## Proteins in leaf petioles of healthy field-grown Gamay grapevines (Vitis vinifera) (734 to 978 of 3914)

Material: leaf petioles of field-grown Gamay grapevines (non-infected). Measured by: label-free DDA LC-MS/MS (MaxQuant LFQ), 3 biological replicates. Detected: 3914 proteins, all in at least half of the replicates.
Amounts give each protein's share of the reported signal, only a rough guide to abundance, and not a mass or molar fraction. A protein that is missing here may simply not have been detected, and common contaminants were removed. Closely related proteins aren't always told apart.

VIT_00s0415g00030 (Heat shock 70 kDa protein, mitochondrial) [F6HCT7]: 0.022%; VIT_17s0000g02550 (HMG-Y-related protein A) [A5BLU3]: 0.022%; VITISV_014431 (Ras-related protein RHN1) [A5AX18]: 0.022%; K9K3M9 (Phosphotransferase): 0.022%; VIT_01s0011g04910 (Carboxypeptidase) [F6HFI0]: 0.022%; VITISV_040193 (Legumain prodomain domain-containing protein) [A5BVL1]: 0.022%; VIT_09s0018g01870 (D-3-phosphoglycerate dehydrogenase) [F6HBZ6]: 0.022%; VIT_01s0127g00720 (Carbonic anhydrase) [D7TDF1]: 0.022%; VIT_06s0061g01380 (Stress-response A/B barrel domain-containing protein) [A5C6X0]: 0.022%; VIT_07s0151g00200 (Enoyl reductase (ER) domain-containing protein) [F6HWJ0]: 0.022%; VIT_01s0011g00680 (40S ribosomal protein S19-3) [A5BGC5]: 0.022%; VITISV_039022 (Peptidase A1 domain-containing protein) [A5B4C9]: 0.022%; VIT_18s0076g00330 (BZIP domain-containing protein) [F6GYV2]: 0.022%; VIT_15s0046g02300 (Cysteine synthase) [D7UCD0]: 0.022%; VIT_05s0020g03130 (Phytocyanin domain-containing protein) [D7T6V4]: 0.021%; VIT_14s0030g01720 (ChrR-like cupin domain-containing protein) [F6HTT7]: 0.021%; VIT_00s0371g00100 (Enoyl reductase (ER) domain-containing protein) [D7TRU0]: 0.021%; VIT_07s0005g01470 (Calcium-dependent phosphotriesterase superfamily protein) [D7U2I5]: 0.021%; VIT_08s0040g01480 (Cell division cycle protein 48-like) [D7TQP5]: 0.021%; VIT_13s0019g04370 (phosphoglucomutase (alpha-D-glucose-1,6-bisphosphate-dependent)) [D7TM87]: 0.021%; VIT_14s0030g01900 (ribose-5-phosphate isomerase) [F6HTS6]: 0.021%; VIT_12s0059g01810 (Photosystem II repair protein PSB27-H1, chloroplastic) [F6HIG7]: 0.021%; VIT_07s0005g02220 (Chlorophyll a-b binding protein, chloroplastic) [F6HZE1]: 0.021%; VITISV_019335 (Kynurenine formamidase) [A5B426]: 0.021%; VIT_06s0004g03690 (glutathione transferase) [D7SKQ2]: 0.021%; VIT_05s0077g02340 (NADH dehydrogenase [ubiquinone] iron-sulfur protein 5) [F6H6Y8]: 0.021%; 40N03_150 (Pyruvate kinase) [C5DB68]: 0.021%; VIT_06s0009g00850 (Strictosidine synthase conserved region domain-containing protein) [F6HAA8]: 0.021%.
VIT_11s0052g00030 (K Homology domain-containing protein) [F6GXK2]: 0.021%; VIT_08s0040g02630 (Large ribosomal subunit protein uL23 N-terminal domain-containing protein) [F6HQY1]: 0.021%; VIT_17s0000g05540 (Plasma membrane ATPase) [D7SIH5]: 0.021%; VITISV_040077 (Methyltransferase) [A5B517]: 0.021%; VIT_01s0026g00990 (Pyruvate dehydrogenase E1 component subunit alpha) [F6HPJ1]: 0.021%; VIT_13s0139g00420 (Annexin D4) [F6HVG8]: 0.02%; VIT_08s0056g00710 (HIT domain-containing protein) [F6HMU5]: 0.02%; VIT_08s0007g02350 (NDR1/HIN1-like protein 1) [A5ALF3]: 0.02%; VIT_18s0001g06720 (Rieske domain-containing protein) [A5C791]: 0.02%; VIT_01s0010g03380 (60S ribosomal protein L17-2) [F6HG93]: 0.02%; VIT_12s0059g01590 (GDSL esterase/lipase) [D7TEG1]: 0.02%; VIT_13s0019g04410 (Dolichyl-diphosphooligosaccharide--protein glycosyltransferase subunit 1) [D7TM83]: 0.02%; VIT_01s0150g00610 (DNA repair RAD52-like protein 2, chloroplastic) [F6HJ97]: 0.02%; VIT_19s0090g01300 (t-SNARE coiled-coil homology domain-containing protein) [F6HET8]: 0.02%; VIT_07s0104g00510 (Chloroplast stem-loop binding protein of 41 kDa a, chloroplastic) [A5AWW0]: 0.02%; VIT_14s0066g00250 (GDSL esterase/lipase) [F6HUT2]: 0.02%; VITISV_039575 (galactinol--sucrose galactosyltransferase) [A5B9G1]: 0.02%; VIT_08s0032g00440 (t-SNARE coiled-coil homology domain-containing protein) [D7U8L0]: 0.02%; VIT_01s0011g02710 (Uncharacterized protein) [A5AEV3]: 0.02%; VIT_17s0000g03730 (NADH dehydrogenase [ubiquinone] 1 beta subcomplex subunit 10-B) [A5AT60]: 0.02%; VIT_18s0001g07340 (Peptidase A1 domain-containing protein) [F6H120]: 0.02%; VIT_18s0001g07130 (GEM-like 1) [F6H105]: 0.02%; VIT_04s0008g02460 (Plasma membrane ATPase) [F6H3A8]: 0.02%; VIT_07s0031g02620 (Aspartic proteinase Asp1) [D7SWG4]: 0.02%; VITISV_036609 (Dienelactone hydrolase domain-containing protein) [A5B9P5]: 0.019%; VIT_09s0018g02110 (O-fucosyltransferase family protein) [D7T467]: 0.019%; VIT_06s0004g00880 (Bifunctional inhibitor/plant lipid transfer protein/seed storage helical domain-containing protein) [D7SLG6]: 0.019%; VIT_14s0060g01280 (H+-pyrophosphatase) [D7UA22]: 0.019%.
VIT_15s0046g01450 (GDSL esterase/lipase) [F6I698]: 0.019%; VIT_02s0025g03380 (Short-chain dehydrogenase TIC 32, chloroplastic) [D7TVY3]: 0.019%; VIT_05s0029g00240 (Selenium-binding protein 1) [D7SNS5]: 0.019%; VITISV_042376 (Ribosomal protein L3) [A5BAZ0]: 0.019%; VIT_12s0035g00270 (Ferredoxin) [F6HK77]: 0.019%; VIT_00s1506g00010 (Ras-related protein RABB1c) [F6GZB0]: 0.019%; VIT_13s0019g05290 (Acyl-CoA-binding domain-containing protein) [D7TM16]: 0.019%; VIT_17s0053g00700 (Sucrose synthase) [D7TXS3]: 0.019%; VIT_02s0236g00060 (Bifunctional inhibitor/plant lipid transfer protein/seed storage helical domain-containing protein) [F6H7Y2]: 0.019%; VIT_13s0067g02640 (Alpha-galactosidase) [D7T4E7]: 0.019%; VITISV_003756 (FAD-binding PCMH-type domain-containing protein) [A5BZS5]: 0.019%; VIT_08s0056g01420 (polyribonucleotide nucleotidyltransferase) [F6HMM7]: 0.019%; VIT_05s0077g00690 (Galactokinase) [F6H710]: 0.019%; VITISV_028800 (DUF3700 domain-containing protein) [A5AXQ8]: 0.019%; VIT_08s0007g09010 (S-formylglutathione hydrolase) [D7THS4]: 0.019%; VIT_18s0164g00030 (ATP synthase delta chain, chloroplastic) [F6HVW3]: 0.019%; VIT_04s0008g02850 (Proteasome subunit beta type) [D7SU52]: 0.019%; VIT_17s0000g09810 (Pectate lyase) [D7SHE0]: 0.019%; VITISV_007917 (Pectate lyase) [A5B1J7]: 0.019%; VIT_14s0060g00850 (PsbP C-terminal domain-containing protein) [D7UA58]: 0.019%; VIT_11s0016g03010 (glutamate carboxypeptidase II) [F6HGY0]: 0.019%; VIT_14s0068g01030 (Cytochrome b-c1 complex subunit Rieske, mitochondrial) [F6H425]: 0.018%; VIT_04s0008g01410 (RanBD1 domain-containing protein) [D7STS9]: 0.018%; VIT_18s0001g15240 (Basic blue protein) [E0CQL6]: 0.018%; VIT_14s0108g01140 (GOLD domain-containing protein) [F6H5V7]: 0.018%; VIT_07s0005g00250 (Co-chaperone protein p23) [F6HZ37]: 0.018%; VIT_07s0151g00490 (NADH dehydrogenase [ubiquinone] iron-sulfur protein 4, mitochondrial) [A5C501]: 0.018%; VIT_04s0023g02050 (inorganic diphosphatase) [D7SPB2]: 0.018%.
VIT_10s0116g00210 (Plant UBX domain-containing protein 4) [A5BGG6]: 0.018%; VIT_19s0015g00530 (FAS1 domain-containing protein) [F6I557]: 0.018%; VITISV_030422 (40S ribosomal protein S28) [F6I063]: 0.018%; VIT_04s0023g00930 (60S ribosomal protein L38) [D7SPL7]: 0.018%; VIT_17s0000g05730 (Uncharacterized protein) [D7SIF5]: 0.018%; VIT_18s0001g00690 (glutathione transferase) [A5AJY2]: 0.018%; VIT_19s0177g00320 (Chloroplastic lipocalin) [F6H9B7]: 0.018%; VIT_02s0025g00640 (Reticulon-like protein) [D7TV84]: 0.018%; VIT_06s0004g05870 (Tubulin beta chain) [F6GUV7]: 0.018%; VIT_04s0023g00830 (Calreticulin) [F6GX14]: 0.018%; VIT_13s0019g00040 (Beta-hexosaminidase) [D7TM08]: 0.018%; VIT_14s0108g01200 (Vesicle transport v-SNARE N-terminal domain-containing protein) [F6H5V9]: 0.018%; VIT_07s0141g00320 (2Fe-2S ferredoxin-type domain-containing protein) [F6HWH8]: 0.018%; VIT_07s0104g00420 (Dienelactone hydrolase domain-containing protein) [D7TPC0]: 0.018%; VIT_10s0116g00550 (Dolichyl-diphosphooligosaccharide--protein glycosyltransferase subunit 3B) [A5B513]: 0.018%; VIT_01s0010g03790 (Nuclear transport factor 2 domain-containing protein) [A5BM29]: 0.018%; VIT_19s0014g01640 (Malate dehydrogenase) [E0CSB6]: 0.018%; 04A18_60 (Uncharacterized protein) [C5DB41]: 0.018%; VITISV_021053 (Band 7 domain-containing protein) [A5C9X5]: 0.017%; VIT_14s0066g01550 (aldehyde dehydrogenase (NAD(+))) [D7TWS2]: 0.017%; VIT_14s0006g00630 (GST N-terminal domain-containing protein) [F6HSH9]: 0.017%; VIT_06s0080g01160 (Peptidase A1 domain-containing protein) [F6HHB9]: 0.017%; VIT_19s0090g01190 (GrpE protein homolog) [F6HET3]: 0.017%; VIT_19s0014g02860 (Glycoside hydrolase family 5 domain-containing protein) [F6H253]: 0.017%; MT (Anthocyanin O-methyltransferase) [G0YKW8]: 0.017%; VITISV_035042 (Heme-binding protein 2) [A5BXB9]: 0.017%; nad9 (NADH dehydrogenase subunit 9) [B6VJV5]: 0.017%; VIT_08s0058g01210 (Non-specific lipid-transfer protein) [F6GXX4]: 0.017%.
VIT_18s0001g12760 (Proteasome subunit alpha type) [F6H059]: 0.017%; VIT_01s0011g02030 (Carboxypeptidase) [D7T9I1]: 0.017%; VITISV_036372 (eRF1/Pelota-like N-terminal domain-containing protein) [A5BRX8]: 0.017%; VIT_05s0020g01110 (Pectin acetylesterase) [F6HE55]: 0.017%; VIT_14s0108g01020 (Expansin) [A5BA94]: 0.017%; VIT_09s0002g02640 (40S ribosomal protein S30) [F6HY43]: 0.017%; VIT_04s0008g03010 (aspartate--tRNA ligase) [F6H2W4]: 0.017%; VIT_03s0038g02130 (Uncharacterized protein) [F6I111]: 0.017%; VIT_11s0016g05100 (DNA/RNA-binding protein Alba-like domain-containing protein) [D7TBZ6]: 0.017%; VIT_11s0016g00830 (Methylthioribose-1-phosphate isomerase) [D7TCD0]: 0.017%; VITISV_012143 (Aminopeptidase) [A5AQ52]: 0.017%; PIP1a (Plasma membrane aquaporin) [Q9LLM0]: 0.017%; VIT_04s0023g03650 (Alpha-mannosidase) [F6GWL5]: 0.017%; VIT_13s0074g00150 (Dihydrolipoamide acetyltransferase component of pyruvate dehydrogenase complex) [F6I5U2]: 0.017%; VITISV_007913 (Vacuolar protein sorting-associated protein 2-like 1) [A5AFU2]: 0.017%; VIT_05s0020g01470 (Alanyl-transfer RNA synthetases family profile domain-containing protein) [F6HE70]: 0.017%; VIT_09s0002g04250 (protein disulfide-isomerase) [D7U0H4]: 0.017%; VITISV_033219 (40S ribosomal protein S21) [A5B0Z2]: 0.017%; VIT_06s0061g00890 (Carboxypeptidase) [A5C816]: 0.017%; VIT_09s0002g04680 (Heat shock 70 kDa protein 14) [F6HYG1]: 0.017%; VIT_07s0005g05160 (AAA+ ATPase domain-containing protein) [A5BEF3]: 0.017%; VIT_00s0375g00030 (Alpha-galactosidase) [D7U6F9]: 0.017%; VIT_03s0038g03210 (LysM domain-containing protein) [D7U4X7]: 0.017%; VIT_17s0000g00920 (Glutamate decarboxylase) [F6I1W0]: 0.017%; VIT_06s0004g04930 (Oxysterol-binding protein-related protein 3C) [D7SKD8]: 0.016%; VIT_00s0199g00170 (cysteine desulfurase) [F6GZ61]: 0.016%; VIT_14s0171g00100 (Phytocyanin domain-containing protein) [D7UBD5]: 0.016%; VIT_00s0551g00010 (3-isopropylmalate dehydratase) [A5B9M3]: 0.016%.
VITISV_000975 (4-coumarate--CoA ligase) [A5B2E7]: 0.016%; VIT_05s0020g02150 (CHCH domain-containing protein) [D7T6L5]: 0.016%; VIT_13s0064g01080 (Thylakoid lumenal 19 kDa protein, chloroplastic) [F6HBE1]: 0.016%; VITISV_018854 (Prohibitin) [A5BVI0]: 0.016%; VIT_00s0131g00350 (Annexin D4) [F6HB56]: 0.016%; VIT_04s0008g07020 (Rieske domain-containing protein) [D7SV72]: 0.016%; VIT_15s0048g01180 (Subtilisin-like protease SBT1.1) [F6I357]: 0.016%; VIT_19s0014g00550 (TOM1-like protein 1) [F6H1U2]: 0.016%; VIT_14s0171g00430 (Prohibitin) [F6I5L8]: 0.016%; VIT_07s0191g00030 (Ras-related protein Rab11A) [A5BGY6]: 0.016%; VIT_11s0016g05570 (Maintenance of Photosystem II under High light 2 C-terminal domain-containing protein) [D7TC38]: 0.016%; VITISV_009551 (Mitochondrial phosphate carrier protein 3, mitochondrial) [A5BWH9]: 0.016%; pVvSPDS (spermidine synthase) [D7TNQ7]: 0.016%; VIT_08s0007g01040 (NADP-dependent oxidoreductase domain-containing protein) [F6HL41]: 0.016%; VIT_18s0001g05810 (Mitochondrial cytochrome c) [B2LXS2]: 0.016%; VIT_10s0116g01260 (Endoplasmic reticulum transmembrane protein) [E0CVQ1]: 0.016%; VITISV_016119 (Methylenetetrahydrofolate reductase) [A5ATB7]: 0.016%; VIT_02s0025g04350 (C2 domain-containing protein) [D7TW66]: 0.016%; VIT_19s0085g00600 (Glyceraldehyde-3-phosphate dehydrogenase) [D7T0U8]: 0.016%; VIT_05s0077g00410 (Stress-response A/B barrel domain-containing protein) [D7SYF3]: 0.016%; VIT_09s0002g01630 (Band 7 domain-containing protein) [D7TZV6]: 0.016%; VIT_05s0077g01040 (Peptidyl-prolyl cis-trans isomerase) [F6H725]: 0.016%; VIT_08s0058g00570 (Macrophage migration inhibitory factor-like) [D7SR57]: 0.016%; VITISV_039788 (GOLD domain-containing protein) [A5AQJ6]: 0.016%; GSVIVT00037159001 (Peroxidase 5) [A7QEU4]: 0.016%; VIT_16s0039g02540 (PDZ domain-containing protein) [F6HEH3]: 0.016%; VIT_09s0002g05180 (Cysteine-rich transmembrane domain-containing protein) [F6HX45]: 0.016%; VIT_12s0057g01310 (O-fucosyltransferase family protein) [F6HHQ8]: 0.016%.
VITISV_030870 (Annexin) [A5B479]: 0.016%; VIT_01s0137g00420 (Proteasome subunit beta type) [D7SME1]: 0.016%; VIT_12s0059g01310 (Small ubiquitin-related modifier) [D7TED8]: 0.016%; VIT_05s0020g02990 (40S ribosomal protein S16) [A5ASC2]: 0.016%; VIT_11s0016g04190 (Cell wall hydroxyproline-rich glycoprotein) [F6HH37]: 0.016%; PFK (ATP-dependent 6-phosphofructokinase) [A5BPE1]: 0.016%; VIT_11s0016g02950 (Profilin) [D7TBE7]: 0.016%; VIT_14s0108g01320 (Phytocyanin domain-containing protein) [D7SXH0]: 0.016%; VIT_17s0000g06020 (TCP domain-containing protein) [F6GT89]: 0.015%; VIT_00s0227g00170 (t-SNARE coiled-coil homology domain-containing protein) [F6HD99]: 0.015%; VIT_04s0023g02570 (Peroxidase) [F6GWS4]: 0.015%; VIT_06s0080g00980 (Secoisolariciresinol dehydrogenase) [F6HHD0]: 0.015%; VIT_18s0001g06250 (Phospho-2-dehydro-3-deoxyheptonate aldolase) [F6H0X2]: 0.015%; VIT_08s0032g00100 (SHSP domain-containing protein) [D7U8I3]: 0.015%; VIT_09s0002g02600 (ESCRT-related protein CHMP1A) [A5BP92]: 0.015%; VIT_07s0005g00750 (Sucrose synthase) [A5C6H7]: 0.015%; VIT_02s0025g03280 (Puromycin-sensitive aminopeptidase) [D7TVX5]: 0.015%; VIT_19s0014g02840 (3-deoxy-manno-octulosonate cytidylyltransferase) [E0CSL3]: 0.015%; VIT_11s0016g04290 (3-hydroxyisobutyryl-CoA hydrolase) [F6HH42]: 0.015%; VIT_07s0031g00600 (RRM domain-containing protein) [D7SVX4]: 0.015%; CHS2 (Chalcone synthase) [Q8W3P5]: 0.015%; ANS (Leucoanthocyanidin dioxygenase) [P51093]: 0.015%; THI1-1 (Thiamine thiazole synthase 1, chloroplastic) [F6H9A9]: 0.015%; VIT_11s0206g00130 (VAMP-like protein YKT61) [A5BHS0]: 0.015%; VIT_06s0004g06880 (RanBD1 domain-containing protein) [F6GUQ0]: 0.015%; VIT_08s0007g07280 (Superoxide dismutase) [D7TI74]: 0.015%; VIT_02s0025g03540 (Tubulin beta chain) [F6HUC8]: 0.015%; VIT_04s0008g06780 (Glutathione peroxidase) [F6H344]: 0.015%.
DHAR (GST N-terminal domain-containing protein) [A5AHY0]: 0.015%; VIT_19s0014g02460 (Phytocyanin domain-containing protein) [F6H232]: 0.015%; VIT_12s0028g02990 (FAS1 domain-containing protein) [E0CTJ6]: 0.015%; GER6 (Uncharacterized protein) [A5B155]: 0.015%; VIT_13s0073g00250 (Uricase) [D7T3C6]: 0.015%; VITISV_043507 (STI1 domain-containing protein) [A5BU73]: 0.015%; VIT_11s0037g00930 (GDP-L-fucose synthase) [F6HYM8]: 0.015%; VIT_18s0001g10830 (Patatin) [E0CP87]: 0.015%; VIT_11s0052g00750 (Serine carboxypeptidase-like 18) [D7SQB8]: 0.015%; VITISV_011731 (S-(hydroxymethyl)glutathione dehydrogenase) [A5BL32]: 0.015%; VIT_08s0007g06710 (Activator of 90 kDa heat shock protein ATPase-like 1) [F6HLH5]: 0.015%; VIT_11s0052g00670 (HP domain-containing protein) [D7SQC6]: 0.015%; VIT_01s0127g00440 (ADP-ribosylation factor) [F6HHV7]: 0.015%; VIT_10s0003g00530 (Casein kinase substrate phosphoprotein PP28 domain-containing protein) [D7TJG0]: 0.015%; VIT_03s0038g03680 (Ubiquitin domain-containing protein DSK2b) [F6I0T0]: 0.015%; VIT_04s0008g00630 (Vacuolar protein sorting-associated protein 32-like 2) [A5BR24]: 0.015%; VIT_02s0025g04560 (Amine oxidase) [F6HUI4]: 0.015%; VIT_08s0007g04340 (Peptidylprolyl isomerase) [D7TIX8]: 0.015%; VIT_17s0000g06880 (Heparanase-like protein 1) [F6GT30]: 0.015%; VIT_12s0057g01210 (RIN4 pathogenic type III effector avirulence factor Avr cleavage site domain-containing protein) [D7TD89]: 0.015%; VIT_16s0050g00880 (Uncharacterized protein) [F6H6E9]: 0.015%; VITISV_015564 (NTF2 domain-containing protein) [A5ADY1]: 0.015%; VIT_08s0007g03770 (Uncharacterized protein) [F6HKI5]: 0.015%; VIT_09s0002g02620 (Jacalin-type lectin domain-containing protein) [D7U043]: 0.015%; VIT_09s0002g06040 (Monothiol glutaredoxin-S15, mitochondrial) [D7U0W6]: 0.015%; VIT_18s0076g00310 (Eukaryotic translation initiation factor 5B) [F6GYV0]: 0.015%; VIT_02s0025g00340 (monodehydroascorbate reductase (NADH)) [D7TV61]: 0.015%; VIT_05s0049g01770 (Eukaryotic translation initiation factor isoform 4E) [F6H8U4]: 0.015%.
VIT_16s0098g01230 (Cytochrome b5 heme-binding domain-containing protein) [E0CV99]: 0.015%; VIT_17s0000g02860 (Tr-type G domain-containing protein) [F6GTT4]: 0.015%; VIT_13s0019g04640 (PUM-HD domain-containing protein) [D7TM64]: 0.015%; VIT_16s0098g01900 (Pectinesterase) [F6H777]: 0.015%; VIT_15s0046g00360 (Aspartyl protease family protein 2) [A5AKV9]: 0.015%; VIT_12s0028g01250 (ATP-dependent Clp protease proteolytic subunit) [F6H561]: 0.015%; VIT_08s0217g00030 (RanBD1 domain-containing protein) [D7SRG8]: 0.015%; VIT_17s0119g00120 (Kunitz trypsin inhibitor 2) [D7TY88]: 0.015%; Trxh1 (Thioredoxin) [F6GWR8]: 0.015%; VIT_10s0003g03320 (Uncharacterized protein) [D7TK52]: 0.014%; grip68 (Putative ripening-related protein) [Q9M4H6]: 0.014%; VIT_14s0128g00370 (serine--tRNA ligase) [D7U1Z6]: 0.014%; VIT_14s0066g01850 (Peroxidase) [F6HV28]: 0.014%; VIT_07s0104g01800 (glutathione transferase) [D7TP00]: 0.014%; VIT_07s0005g02010 (Nitrogen regulatory protein P-II-like) [D7U2N2]: 0.014%; VIT_09s0070g00050 (40S ribosomal protein S12) [D7U865]: 0.014%; VIT_08s0056g00810 (GrpE protein homolog) [F6HMV2]: 0.014%; VIT_07s0104g00970 (Histone H2A) [A5C2R7]: 0.014%; VITISV_000433 (Dirigent protein) [F6HLF9]: 0.014%; VIT_14s0030g01910 (PITH domain-containing protein) [D7TUL3]: 0.014%; VIT_06s0004g00480 (Tubulin alpha chain) [F6GUN1]: 0.014%.